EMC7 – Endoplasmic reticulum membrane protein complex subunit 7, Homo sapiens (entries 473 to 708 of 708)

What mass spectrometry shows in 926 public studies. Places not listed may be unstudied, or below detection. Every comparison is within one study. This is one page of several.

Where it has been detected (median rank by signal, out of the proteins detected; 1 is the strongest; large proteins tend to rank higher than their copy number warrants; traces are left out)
  HEK293A cells [rank 2800 of 4400 (1 study)]
  monocyte-derived mature dendritic cells [rank 2600 of 3900 (1 study)]
  DAOY cells [rank 3200 of 5900 (2 studies, 1800 to 4600)]
  chronic lymphocytic leukemia cells [rank 2700 of 4000 (2 studies, 2400 to 2900)]
  head and neck squamous cell carcinoma tumor [rank 4000 of 9200 (1 study)]
  HFFF-TERT fibroblasts (Homo sapiens with Human betaherpesvirus 5) [rank 3500 of 7000 (2 studies, 3000 to 4000)]
  UT-7 cells [rank 3200 of 5900 (1 study)]
  testis [rank 3200 of 5700 (1 study)]
  GSC456 glioblastoma stem cells [rank 3500 of 7000 (1 study)]
  VCaP cells [rank 3300 of 6300 (2 studies, 2000 to 4700)]
  OCI-AML2 cells [rank 3300 of 6100 (1 study)]
  BT40 cells [rank 2900 of 4600 (1 study)]
  NIH:OVCAR-3 cells [rank 3000 of 4900 (1 study)]
  CA1 region of hippocampus [rank 3100 of 5300 (1 study)]
  KG-1a cells [rank 3300 of 6000 (1 study)]
  peripheral blood AML blasts [rank 3100 of 5500 (1 study)]
  temporal cortex [rank 3000 of 4800 (2 studies, 2900 to 3000)]
  NBL-S cells [rank 2700 of 3900 (1 study)]
  AC16 cells (Homo sapiens with Severe acute respiratory syndrome coronavirus 2) [rank 2800 of 4400 (1 study)]
  PNT1A cells [rank 3100 of 5300 (1 study)]
  hepatocytes [rank 3000 of 4800 (2 studies)]
  monocyte-derived mature dendritic cells (Homo sapiens with Human alphaherpesvirus 2) [rank 2700 of 3900 (1 study)]
  endothelial cells [rank 2800 of 4300 (1 study)]
  hippocampus [rank 3100 of 5300 (1 study)]
  Kasumi-1 cells [rank 3100 of 5200 (2 studies, 2400 to 3800)]
  IGROV1 cells [rank 3100 of 5200 (1 study)]
  peripheral blood mononuclear cells [rank 3400 of 6100 (4 studies, 2600 to 4200)]
  ES-2 cells [rank 3000 of 4800 (1 study)]
  NB4 cells [rank 3300 of 6000 (1 study)]
  monocytes [rank 2700 of 3900 (1 study)]
  urinary bladder [rank 2900 of 4600 (1 study)]
  MCF7 and T47D cells [rank 3800 of 7400 (1 study)]
  MOLT-4 cells [rank 3400 of 6100 (1 study)]
  dermal lymphatic endothelial cells [rank 3000 of 4600 (1 study)]
  SK-OV-3 cells [rank 3000 of 4900 (2 studies, 2700 to 3400)]
  cervical squamous cell carcinoma cells [rank 3500 of 6300 (1 study)]
  SIG-M5 cells [rank 3400 of 5800 (1 study)]
  MD55A3 cells [rank 3900 of 7700 (1 study)]
  HFFF-TERT fibroblasts (Homo sapiens with Vaccinia virus) [rank 3700 of 6900 (2 studies, 2700 to 4600)]
  OVSAHO cells [rank 3100 of 5000 (1 study)]
  SET-2 cells [rank 3400 of 5900 (1 study)]
  synovial fibroblasts [rank 3400 of 6000 (1 study)]
  D283 Med cells [rank 4300 of 9600 (1 study)]
  transplanted colon organoids [rank 3000 of 4700 (1 study)]
  lentoid bodies [rank 4200 of 8700 (1 study)]
  neutrophils [rank 3200 of 5000 (1 study)]
  MelJuSo cells [rank 3700 of 6700 (1 study)]
  KBM-7 cells [rank 3900 of 7500 (1 study)]
  HFFF-TERT fibroblasts [rank 3700 of 6900 (2 studies, 2800 to 4700)]
  enteroids [rank 3600 of 6300 (1 study)]
  PL-21 cells [rank 3400 of 5700 (1 study)]
  ME-1 cells [rank 3400 of 5800 (1 study)]
  colon mucosa [rank 3200 of 4900 (1 study)]
  carotid atherosclerotic plaque [rank 3000 of 4400 (1 study)]
  perirhinal cortex [rank 3200 of 4900 (1 study)]
  myocardium [rank 3600 of 6000 (1 study)]
  kidney tubulointerstitium [rank 3800 of 6800 (1 study)]
  HBEC3-KT cells [rank 3100 of 4600 (1 study)]
  breast [rank 3500 of 5900 (1 study)]
  iPSC-derived midbrain progenitor cells [rank 3800 of 6700 (1 study)]
  colorectal cancer organoids [rank 3700 of 6300 (2 studies, 3400 to 4000)]
  EOL-1 cells [rank 3600 of 5900 (1 study)]
  COR-L24 cells [rank 4300 of 8500 (1 study)]
  adrenal gland [rank 3800 of 6300 (1 study)]
  foreskin fibroblasts [rank 3300 of 4900 (2 studies, 1700 to 5000)]
  HaCaT cells (Homo sapiens with Human alphaherpesvirus 1) [rank 3600 of 5800 (1 study)]
  RS4;11 cells [rank 3600 of 5800 (1 study)]
  iPSC-derived neuronal cells [rank 4200 of 7600 (1 study)]
  pancreatic tumor [rank 4300 of 8200 (2 studies, 3900 to 4800)]
  MDA-MB-231-LM2 cells [rank 3600 of 5600 (1 study)]
  luminal progenitor cells [rank 3700 of 5800 (1 study)]
  telencephalic organoids [rank 3700 of 5900 (1 study)]
  iPSC-derived neural cells [rank 4400 of 8300 (1 study)]
  lymphoma cell lines [rank 4600 of 9100 (1 study)]
  A549 cells (Homo sapiens with Human adenovirus C serotype 5) [rank 3600 of 5600 (1 study)]
  metastatic pancreatic ductal adenocarcinoma tumor [rank 4100 of 7000 (1 study)]
  fibroblasts (Homo sapiens with human cytomegalovirus) [rank 4000 of 6600 (1 study)]
  iPSC-derived retinal pigment epithelium [rank 4200 of 7600 (1 study)]
  melanoma [rank 4200 of 7300 (3 studies, 2200 to 4900)]
  LS174T cells [rank 3800 of 6000 (1 study)]
  OCI-Ly1 cells [rank 4400 of 7900 (1 study)]
  pancreatic neuroendocrine neoplasm [rank 4100 of 7000 (1 study)]
  KURAMOCHI cells [rank 3500 of 5100 (1 study)]
  intestinal epithelial cell monolayers [rank 3700 of 5500 (1 study)]
  HEL92.1.7 cells [rank 3900 of 5800 (1 study)]
  AsPC-1 cells [rank 4300 of 6700 (1 study)]
  neurons [rank 4000 of 5800 (1 study)]
  TEX cells [rank 4400 of 6800 (1 study)]
  iPSC-derived dopaminergic neurons [rank 5100 of 8800 (1 study)]
  NALM-6 cells [rank 5000 of 8100 (1 study)]
  retinal pigment epithelium [rank 4900 of 7100 (1 study)]
  TT cells [rank 5300 of 8100 (1 study)]

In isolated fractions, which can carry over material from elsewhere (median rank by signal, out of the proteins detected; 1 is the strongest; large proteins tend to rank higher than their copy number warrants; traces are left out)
  iPSC-derived motor neurons, synaptosomes [rank 110 of 3300 (1 study)]
  HEK293T cells, REEP5-positive ER membrane vesicles [rank 230 of 3700 (1 study)]
  SHEP21N cells, membranes [rank 280 of 3200 (1 study)]
  HEK293T cells, SEC61b-positive ER membrane vesicles [rank 220 of 1700 (1 study)]
  P493-6 cells, membranes [rank 310 of 2700 (1 study)]
  K562 cells, mitochondria [rank 370 of 3100 (1 study)]
  lung adenocarcinoma cell lines, membranes [rank 330 of 2200 (1 study)]
  metastatic melanoma tissue, extracellular vesicles [rank 550 of 6000 (1 study)]
  glioblastoma cells, mitochondria-associated membranes [rank 690 of 7500 (1 study)]
  myeloma plasma cells, cell surface [rank 390 of 2000 (1 study)]
  hippocampus, RIPA buffer extract [rank 560 of 4200 (1 study)]
  neuroblastoma xenograft, plasma membrane [rank 640 of 4300 (1 study)]
  SH-SY5Y cells, cell surface [rank 480 of 2300 (1 study)]
  SK-N-BE(2)-C cells, plasma membrane [rank 730 of 4900 (1 study)]
  NB-EBC1 cells, plasma membrane [rank 740 of 5000 (1 study)]
  NGP cells, plasma membrane [rank 790 of 5500 (1 study)]
  MRC-5 cells, membranes [rank 590 of 2800 (1 study)]
  HEK293 cells, mitochondria [rank 820 of 5200 (4 studies, 370 to 1000)]
  HEK293T cells, mitochondria [rank 610 of 2800 (2 studies, 430 to 780)]
  NLF cells, plasma membrane [rank 770 of 4300 (1 study)]
  myoblasts, membranes [rank 650 of 3000 (1 study)]
  IMR-90 cells, insoluble fraction [rank 1000 of 7300 (1 study)]
  RPMI 8226 cells, cell surface [rank 630 of 2400 (1 study)]
  MDA-MB-231 cells, membranes [rank 950 of 4300 (1 study)]
  IMR-5 cells, plasma membrane [rank 980 of 4500 (1 study)]
  IMR-90 cells, soluble fraction [rank 1300 of 7100 (1 study)]
  Kelly cells, plasma membrane [rank 910 of 3400 (1 study)]
  SH-SY5Y cells, plasma membrane [rank 1100 of 4600 (1 study)]
  NCCIT cells, membranes [rank 930 of 3400 (1 study)]
  NCI-H358 cells in decellularized lung scaffold, extracellular matrix extract (Homo sapiens with Rattus norvegicus) [rank 880 of 3000 (1 study)]
  retinal pigment epithelium, mitochondria-enriched fraction [rank 1100 of 4100 (1 study)]
  K562 cells, lysosomes [rank 1000 of 3700 (1 study)]
  rhabdomyosarcoma cells, membranes [rank 1100 of 4500 (1 study)]
  NBL-S cells, plasma membrane [rank 1200 of 4800 (1 study)]
  HEK293 cells, nucleoplasm [rank 1100 of 4000 (1 study)]
  HEK293T cells, microsomes [rank 1500 of 6400 (1 study)]
  engineered vascular tissue, soluble extract [rank 1800 of 8100 (1 study)]
  A549 cells, late endosomes (Homo sapiens with Influenza A virus) [rank 1700 of 7200 (1 study)]
  A549 cells, early endosomes (Homo sapiens with Influenza A virus) [rank 1800 of 7400 (1 study)]
  iPSC-derived cardiac fibroblast matrix, decellularized extracellular matrix [rank 1700 of 5700 (1 study)]
  engineered vascular tissue, ECM-enriched extract (guanidine) [rank 2000 of 7800 (1 study)]

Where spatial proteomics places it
  endoplasmic reticulum [Flp-In 293 cells, MRC-5 cells, HFFF2 cells, fibroblasts, U2OS cells, liver, HEK293 cells, SGBS adipocytes, THP-1 cells, iNeurons, CFBE41o- cells, A549 cells]

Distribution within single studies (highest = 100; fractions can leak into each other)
  BT-549 cells 100, HCC1954 cells 86, MCF7 cells 80, HCC1937 cells 77, down to SK-BR-3 cells 56
  foreskin fibroblasts 100, embryonic stem cells 70, embryoid bodies 56
  BV-173 cells cell surface 100, SUP-B15 cells cell surface 80, EBV B lymphoblastoid cells cell surface 33, TOM-1 cells cell surface 30, down to BEL-1 cells cell surface 20
  HL-60 cells 100, MM6 cells 94, Mono-Mac-6 cells 79, ML-2 cells 78, down to HEL92.1.7 cells 35
  SK-MEL-3 cells 100, SK-MEL-1 cells 83, SH-4 cells 78, G-361 cells 78, down to A375 cells 40
  SU.86.86 cells 100, KYSE-270 cells 85, COR-L24 cells 33, TT cells 17
  PNT2 cells membranes 100, Caco-2 cells membranes 80, SK-BR-3 cells membranes 30
  fractions of trophectoderm stem cells: nanovesicles 100, whole 48
  SW1990 cells 100, PANC-1 cells 59, AsPC-1 cells 50, Panc 10.05 cells 45, down to HPAC cells 21
  JHOC-5 cells 100, CaOV3 cells 85, NIH:OVCAR-3 cells 64, ES-2 cells 59, down to KURAMOCHI cells 38
  fractions of HEK293T cells: REEP5-positive ER membrane vesicles 100, microsomes 10, whole 4
  fractions of HEK293T cells: SEC61b-positive ER membrane vesicles 100, microsomes 13, whole 5
  fractions of MDA-MB-231 cells: motile vesicles 100, large extracellular vesicles 51, blebbisomes 44, small extracellular vesicles 1

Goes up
  human A549 lung carcinoma cells (lysate); actinomycin D + nutlin-3a vs untreated: 3.4x (n=3)
  primary human brain astrocytes cultured from healthy cortical tissue; SARS-CoV-2 infection vs mock: 1.4x (n=3)
  primary human brain astrocytes cultured from healthy cortical tissue; HIV-1 and SARS-CoV-2 co-infection vs mock: 1.4x (n=3)
  human bone marrow-derived mesenchymal stromal cells expanded in culture; adipogenic differentiation (14 days) vs undifferentiated: 2x (n=5)
  extracellular vesicles isolated from the interstitium of human colon tissue; colon tumour vs non-tumour mucosa: 1.8x (n=10)
  cultured human cells; covalent PIN1 inhibitor CL41 vs DMSO: 1.4x (n=2)
  cultured human cells; covalent PIN1 inhibitor CL71 vs DMSO: 1.3x (n=2)
  cultured human cells (FamC set); Torin plus ATR inhibitor vs Torin alone: 1.4x (n=4)
  human HCT116 colorectal cancer cells; BRG1 knockout after 8 months vs early time point: 1.4x (n=2)
  human HEK293T cells; MG132 vs DMSO in complete medium: 3x (n=4)
  human HEK293T cells; MG132 vs DMSO in cysteine-free medium: 3x (n=4)
  immature hepatocytes (day 16 of differentiation) derived from human embryonic stem cells; HNF4A DNA-binding domain deletion vs wild type, at day 16: 1.8x (n=4)
  proliferative early-passage human IMR90 lung fibroblasts; Inflachromene (5 days) vs untreated: 1.6x (n=3)
  day-12 induced neurons derived from human H9 embryonic stem cells; ATG12 knockout vs wild type: 1.5x (n=3)
  human Ff-I01 iPSCs differentiated into hepatocyte-like cells in 2D culture; day 4 of differentiation vs day 0 iPSCs: 3x (n=2)
  human Ff-I01 iPSCs differentiated into hepatocyte-like cells in 2D culture; day 7 of differentiation vs day 0 iPSCs: 4.4x (n=3)
  human Ff-I01 iPSCs differentiated into hepatocyte-like cells in 2D culture; day 9 of differentiation vs day 0 iPSCs: 3.3x (n=3)
  human Ff-I01 iPSCs differentiated into hepatocyte-like cells in 2D culture; day 11 of differentiation vs day 0 iPSCs: 3.1x (n=3); this study has 3 more such comparisons
  monocyte-derived myeloid cells from healthy human blood donors; CAF-induced MDSC vs immature dendritic cells: 1.6x (n=3)
  human NCI-H510 small cell lung cancer cells with doxycycline-inducible ONECUT2; ONECUT2 induction with doxycycline vs uninduced: 1.7x (n=4)
  human pancreatic ductal adenocarcinoma cells; JWJ-01-306 (5 days) vs DMSO: 1.8x (n=3)
  human pancreatic ductal adenocarcinoma cells; sotorasib plus JWJ-01-306 vs sotorasib alone (5 days): 1.5x (n=3)
  human ReNcell neural stem cells differentiated into neurons; day 18 vs day 0 of neuronal induction, 3D culture: 1.4x (n=2)
  human SH-SY5Y neuroblastoma cells; retinoic acid in 10% FBS for 6 days vs undifferentiated: 2.2x (n=3)
  human SH-SY5Y neuroblastoma cells; retinoic acid then retinoic acid plus TPA in 3% FBS for 6 days vs undifferentiated: 2.3x (n=3)
  in vitro stimulated primary human T cells; chronic vs acute stimulation at day 6: 1.7x (n=3)
  in vitro stimulated primary human T cells; chronic vs acute stimulation at day 8: 2.1x (n=3)
  PMA-differentiated human THP-1 macrophages; MVA infection (12 h) vs mock-infected (12 h): 1.3x (n=2)
  PMA-differentiated human THP-1 macrophages vs human THP-1 cells; PMA-differentiated M0 macrophages vs undifferentiated THP-1 monocytes: 2.1x (n=3)
  human U937 promonocytic cells; DON vs untreated: 1.3x (n=3)
  human VCaP prostate cancer cells after 2 days in hormone-deprived medium; 1 nM R1881 for 28 h vs DMSO: 2x (n=3)

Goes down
  human 22Rv1 prostate cancer cells vs human RWPE-1 benign prostate epithelial cells; 22Rv1 prostate cancer cells vs benign RWPE-1 cells, both in MEM: 2.4x (n=3)
  chondrocytes freshly isolated from knee cartilage of people with osteoarthritis; high-grade (degraded) vs low-grade (intact) cartilage from the same patients: 1.3x (n=68)
  human cerebral organoids derived from stem cells; day 43 vs day 0 of differentiation: 1.5x (n=4)
  human cerebral organoids derived from stem cells; day 70 vs day 0 of differentiation: 1.5x (n=4)
  human cerebral organoids derived from stem cells; day 120 vs day 0 of differentiation: 1.4x (n=4)
  10-week cortical organoids differentiated from human induced pluripotent stem cells vs human induced pluripotent stem cells (UCLiOO017-A-1 line); cortical organoids (IDMA medium) vs undifferentiated iPSCs: 1.7x (n=3)
  cultured human cells (FamC set); Torin vs DMSO: 1.5x (n=4)
  normal human dermal fibroblasts cultured in vitro; conversion into adipocyte-like cells vs non-converted fibroblasts: 2x (n=6)
  human neural stem cells differentiated in culture for 14 days vs human neural stem cells in culture; 14 days of differentiation (PBS) vs undifferentiated: 1.7x (n=3)
  human HEK293 cells; formalin fixation vs fresh-frozen, 120 min heat incubation: 3.4x (n=4)
  human HT-29 colorectal adenocarcinoma cells; 25 µM mitragynine (24 h) vs DMSO vehicle: 1.6x (n=5)
  H9 human embryonic stem cells differentiating into induced neurons by NGN2 induction; day 6 vs day 0 of neuronal differentiation: 1.3x (n=2)
  human induced pluripotent stem cells differentiated into keratinocytes in culture; passage 0 vs day 17 of differentiation: 1.9x (n=5)
  immortalized human KM155C25 skeletal muscle satellite cells; differentiation day 3 (72 h) vs proliferating myoblasts (day -1): 1.9x (n=3)
  immortalized human KM155C25 skeletal muscle satellite cells; differentiation day 4 (96 h) vs proliferating myoblasts (day -1): 1.9x (n=3)
  human MCF-7 breast cancer cells; human plasma-like medium vs conventional DMEM, both in 2D culture: 1.7x (n=4)
  human MDA-MB-231 breast cancer cells vs human MCF-10A breast epithelial cells; MDA-MB-231 triple-negative breast cancer cells vs non-tumorigenic MCF-10A cells: 1.8x (n=9)
  human high-grade serous ovarian cancer cells; BCL2 inhibitor (72 h) vs DMSO: quantified only in DMSO (n=3)
  human SH-SY5Y neuroblastoma cells; retinoic acid (7 days) vs vehicle: quantified only in vehicle 7 d (n=3)
  human pluripotent stem cells differentiating into cerebral organoids; 4 days vs 0 min of differentiation: 1.4x (n=4)
  human pluripotent stem cells differentiating into cerebral organoids; 8 days vs 0 min of differentiation: 1.4x (n=4)

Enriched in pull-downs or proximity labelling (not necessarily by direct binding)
  anti-HA pull-downs from human A549 cells expressing HA-tagged viral proteins; HA-SARS-CoV-2 NSP6 pull-down vs control pull-down: quantified only in SARS2 NSP6 (n=4)
  streptavidin pull-downs of biotinylated proteins from human cells expressing TurboID constructs; TurboID-KCNK3 pull-down vs YFP or empty-vector control: 54x (n=4)
  GFP pull-downs from human cultured epithelial cells; TXNDC15-GFP pull-down vs control IP: 180x (n=2)
  neutravidin pull-downs of clicked probe-labeled proteins from human epithelial cancer cells; x-alk-TA probe with UV vs without UV: quantified only in x-alk-TA UV (n=4)
  streptavidin pull-downs of biotinylated proteins from human HEK293 cells; TurboID-CFTR WT pull-down vs non-transfected cells: quantified only in TurboID-CFTR WT (n=4)
  antibody-guided proximity-labeling pull-downs from human HEK293T cells; anti-TOMM20 antibody vs control IgG: 4.8x (n=3)
  anti-FLAG pull-downs from human HEK293T cells; FLAG-GABARAPL1 pull-down vs control: quantified only in GABARAPL1 WT (n=2)
  anti-ALFA pull-downs from human HEK293T CNX knockout cells; ALFA-calnexin pull-down vs empty vector pull-down: quantified only in ALFA-CNX (n=3)
  anti-GFP BiCAP pull-downs from human HEK293T cells co-expressing V1 and V2 constructs; FAM134B BiCAP pull-down vs control vector pull-down: 3.9x (n=3)
  anti-GFP BiCAP pull-downs from human HEK293T cells co-expressing V1 and V2 constructs; FAM134B BiCAP pull-down vs control vector pull-down, both with Torin 1: 9.1x (n=3)
  streptavidin pull-downs from ER membrane fractions of human HEK293T cells treated with oleic acid; TurboID-TMEM120A vs TurboID-NES: 36x (n=3)
  streptavidin pull-downs of miniTurbo proximity labelling in human KBM7 cells; APH1A-miniTurbo pull-down vs GFP-miniTurbo, both DMSO: 8.4x (n=3)
  surface-biotinylated proteins from human NCH82 glioblastoma cells; biotin-labelled surface pull-down vs no-biotin control: quantified only in NCH82 biotin (n=3)
  streptavidin pull-downs from human cells with doxycycline-induced NRAS Q61R expression after 14 days of senescence induction; 673A-Ald probe pull-down vs DMSO no-probe control: quantified only in 673A-Ald probe (n=4)
  streptavidin pull-downs from human RCC4 clear cell renal carcinoma cells expressing TurboID fusions; HILPDA-TurboID pull-down vs NES-TurboID pull-down: quantified only in HILPDA bait (n=2)
  BioID proximity-labelled proteins from human T-REx HEK293 cells; NS2A BioID vs negative control: 43x (n=3)
  BioID proximity-labelled proteins from human T-REx HEK293 cells; NS2B BioID vs negative control: 22x (n=4)
  BioID proximity-labelled proteins from human T-REx HEK293 cells; NS4A BioID vs negative control: 35x (n=4)
  BioID proximity-labelled proteins from human T-REx HEK293 cells; NS4B BioID vs negative control: 26x (n=4)

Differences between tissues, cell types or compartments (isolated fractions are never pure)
  Homo sapiens; embryonal carcinoma cells vs foreskin fibroblasts: quantified only in EC cells (n=3)
  Homo sapiens CD4+ T cells; membrane/organelle fraction vs cytosol, resting cells: 3.3x higher (n=3)
  Homo sapiens; fibroblasts vs embryonic stem cells: 1.8x higher (n=3)
  Homo sapiens; foreskin fibroblasts vs H9 embryonic stem cells: 1.4x higher (n=3)
  Homo sapiens HBMEC/ciB cells; plasma membrane vs crude membrane in HBMEC/ciB cells: 1.7x lower (n=3)
  Homo sapiens hCMEC/D3 cells; plasma membrane vs crude membrane in hCMEC/D3 cells: 1.7x lower (n=3)
  Homo sapiens; HCT116 vs HCT15 cells, both with BSA vehicle: 1.7x lower (n=6)
  human HEK293T cells expressing cleavable epitope-tagged REEP5; microsomes vs cell lysate: 2.4x higher (n=3)
  human HEK293T cells expressing cleavable epitope-tagged SEC61b; microsomes vs cell lysate: 2.2x higher (n=3)
  Homo sapiens; KURAMOCHI vs CAOV3 cells: 1.9x lower (n=6)
  extracellular vesicles from human MDA-MB-231 breast cancer cells; MoVes vs small EVs: 80x higher (n=3)
  human neural stem cells; nucleus vs cytosol: 1.9x higher (n=4)
  Homo sapiens; fibroblast-like synoviocytes vs mesenchymal stromal cells: 1.9x lower (n=5)

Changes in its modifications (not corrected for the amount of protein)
  S226 phosphorylation (Q9NPA0): human PANC-1 pancreatic carcinoma cells; vvDD-IL2 vaccinia virus infection vs mock: 3.6x higher (n=4)
  S228 phosphorylation (Q9NPA0): human pluripotent stem cells differentiating into cerebral organoids; 1 day vs 0 min of differentiation: 1.9x higher (n=4)
  S228 phosphorylation (Q9NPA0): human pluripotent stem cells differentiating into cerebral organoids; 4 days vs 0 min of differentiation: 2.6x higher (n=4)
  S228 phosphorylation (Q9NPA0): human pluripotent stem cells differentiating into cerebral organoids; 8 days vs 0 min of differentiation: 1.7x higher (n=4)
  S231 phosphorylation (Q9NPA0): human PANC-1 pancreatic carcinoma cells; vvDD-IL2 vaccinia virus infection vs mock: 3x higher (n=4)